ABCF1, ATP binding cassette subfamily F member 1, Oryctolagus cuniculus [A0A5F9CZN0]

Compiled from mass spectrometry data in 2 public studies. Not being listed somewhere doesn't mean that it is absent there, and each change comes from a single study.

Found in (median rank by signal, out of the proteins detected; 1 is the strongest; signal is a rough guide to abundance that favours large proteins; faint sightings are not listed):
* liver (Oryctolagus cuniculus with Rabbit haemorrhagic disease virus) | no. 400 of 1200 (1 study)
* liver | no. 430 of 1100 (1 study)
* heart left ventricle | no. 1400 of 4300 (1 study)